## At5g25080 (Nuclear nucleic acid-binding protein C1D) in Arabidopsis thaliana

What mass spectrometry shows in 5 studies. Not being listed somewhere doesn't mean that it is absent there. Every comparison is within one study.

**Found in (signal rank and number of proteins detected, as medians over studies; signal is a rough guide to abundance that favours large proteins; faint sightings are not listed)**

  seedling — #4000 of 6800 (1 study)
  seed — #4400 of 7800 (1 study)
  whole plant — #5900 of 10000 (1 study)

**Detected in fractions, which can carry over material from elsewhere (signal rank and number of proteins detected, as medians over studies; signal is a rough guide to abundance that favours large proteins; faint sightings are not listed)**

  cell suspension culture, soluble fraction — #1200 of 6000 (1 study)

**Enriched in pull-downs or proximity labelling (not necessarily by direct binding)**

  GBPL3-TurboID-3HA pull-down vs wild-type control pull-down, in streptavidin pull-downs from biotin-treated 7-day-old Arabidopsis thaliana seedlings: quantified only in GBPL3 bait (n=2)